# Proteins co-purifying with HA-FBXO31(ΔF-box) from untreated human HEK293T cells

FBXO31 is the substrate-recognition subunit of an SCF (SKP1–CUL1–F-box) ubiquitin ligase that binds proteins carrying a C-terminal amide, a mark left when proteins fragment under oxidative damage, and sends them to the proteasome. An HA-tagged FBXO31 lacking its F-box, which still binds clients but cannot assemble an active ligase, was expressed in FBXO31-knockout HEK293T cells and pulled down with anti-HA beads. These pull-downs were compared with anti-HA pull-downs from the same knockout cells carrying no tagged bait.

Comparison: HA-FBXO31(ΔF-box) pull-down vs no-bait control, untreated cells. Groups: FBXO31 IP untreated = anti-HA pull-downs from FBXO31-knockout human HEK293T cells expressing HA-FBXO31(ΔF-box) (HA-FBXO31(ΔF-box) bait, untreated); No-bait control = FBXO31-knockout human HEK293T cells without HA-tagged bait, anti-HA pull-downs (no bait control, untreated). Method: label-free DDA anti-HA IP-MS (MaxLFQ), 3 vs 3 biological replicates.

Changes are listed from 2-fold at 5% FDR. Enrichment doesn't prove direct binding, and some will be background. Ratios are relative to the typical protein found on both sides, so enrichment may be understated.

Of 565 proteins compared, 30 were enriched.

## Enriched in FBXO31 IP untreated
• PFDN2, Prefoldin subunit 2: 12×, 3/3 agree
• PFN1, Profilin-1: 11×, 2/2 agree
• BAG2, BAG family molecular chaperone regulator 2: 9.9×, 3/3 agree
• DDX1, ATP-dependent RNA helicase DDX1: 8×, 3/3 agree
• RTRAF, RNA transcription, translation and transport factor protein: 5.7×, 3/3 agree
• LSG1, Large subunit GTPase 1 homolog: 5.6×, 3/3 agree
• RTCB, RNA-splicing ligase RtcB homolog: 5.2×, 3/3 agree
• CAD, Multifunctional protein CAD: 5.2×, 3/3 agree
• HSP90AB1, Heat shock protein HSP 90-beta: 4.6×, 3/3 agree
• CCT6A, T-complex protein 1 subunit zeta: 4.6×, 3/3 agree
• IRS4, Insulin receptor substrate 4: 4.3×, 3/3 agree
• HNRNPL, Heterogeneous nuclear ribonucleoprotein L: 4.3×, 3/3 agree
• ACLY, ATP-citrate synthase: 4×, 3/3 agree
• PGAM5, Serine/threonine-protein phosphatase PGAM5, mitochondrial: 3.3×, 3/3 agree
• EEF1G, Elongation factor 1-gamma: 3.3×, 3/3 agree
• CCT5, T-complex protein 1 subunit epsilon: 3.2×, 3/3 agree
• DNAJA1, DnaJ homolog subfamily A member 1: 3.1×, 3/3 agree
• PRKDC, DNA-dependent protein kinase catalytic subunit: 3.1×, 3/3 agree
• EEF2, Elongation factor 2: 2.9×, 3/3 agree
• HSPA1A, Heat shock 70 kDa protein 1A: 2.9×, 3/3 agree
• KHDRBS1, KH domain-containing, RNA-binding, signal transduction-associated protein 1: 2.7×, 3/3 agree
• CCT3, T-complex protein 1 subunit gamma: 2.7×, 3/3 agree
• CCT4, T-complex protein 1 subunit delta: 2.7×, 3/3 agree
• PPIA, Peptidyl-prolyl cis-trans isomerase A: 2.7×, 3/3 agree
• HSPA8, Heat shock cognate 71 kDa protein: 2.7×, 3/3 agree
• WDR77, Methylosome protein WDR77: 2.6×, 3/3 agree
• DHX15, ATP-dependent RNA helicase DHX15: 2.5×, 3/3 agree
• IMPDH2, Inosine-5'-monophosphate dehydrogenase 2: 2.4×, 3/3 agree
• HNRNPK, Heterogeneous nuclear ribonucleoprotein K: 2.4×, 3/3 agree

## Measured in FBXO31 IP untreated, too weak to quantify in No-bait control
• FBXO31, F-box only protein 31: 3/3 replicates

Three subunits of the tRNA ligase complex, RTCB, DDX1 and RTRAF, are enriched together with the bait. So are prefoldin, several chaperonin CCT subunits and HSP70 and HSP90 chaperones. Chaperones often bind an overexpressed, truncated bait, so their presence need not mean they are degradation clients.